Title: Drosophila melanogaster Tina-1, Troponin C-akin-1 protein

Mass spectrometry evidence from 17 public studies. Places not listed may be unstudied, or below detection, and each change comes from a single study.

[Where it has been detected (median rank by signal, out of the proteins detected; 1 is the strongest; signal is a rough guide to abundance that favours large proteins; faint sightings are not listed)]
- larva	no. 450 of 5100 (2 studies, 390 to 510)
- trachea	no. 330 of 700 (1 study)
- prepupa	no. 1300 of 6900 (1 study)
- S2R+ cells	no. 1100 of 4200 (1 study)
- testis	no. 1300 of 5700 (1 study)
- whole body	no. 1200 of 4900 (2 studies, 900 to 1500)
- head	no. 1300 of 5300 (3 studies, 820 to 2100)
- midgut	no. 690 of 1400 (3 studies, 460 to 900)
- S2 cells	no. 790 of 1400 (1 study)
- S2 cells (Drosophila melanogaster with Cricket paralysis virus)	no. 810 of 1400 (1 study)
- flight muscle	no. 1600 of 2200 (1 study)

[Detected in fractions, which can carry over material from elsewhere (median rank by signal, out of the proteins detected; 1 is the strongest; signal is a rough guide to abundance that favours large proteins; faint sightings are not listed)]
- L2-4 cells, soluble nuclear extract	no. 430 of 3800 (1 study)
- L2-4 cells, membranes	no. 480 of 3900 (1 study)
- brain, mitochondria	no. 500 of 2000 (1 study)
- L2-4 cells, chromatin	no. 660 of 3400 (1 study)
- L2-4 cells, final pellet	no. 740 of 3300 (1 study)
- L2-4 cells, cytoplasm	no. 900 of 3300 (1 study)

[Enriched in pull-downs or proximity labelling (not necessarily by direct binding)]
- anti-GFP pull-downs from 0-2 hour old Drosophila melanogaster embryos | GFP-Muskelin pull-down vs non-transgenic control pull-down | quantified only in GFP-Muskelin (n=2)
- NeutrAvidin pull-downs of biotinylated proteins from fat body of Drosophila melanogaster larvae 0 h after wing imaginal disc ablation | Golgi Mgat2-TurboID vs cytosolic V5-TurboID labeling | 2.2× (n=3)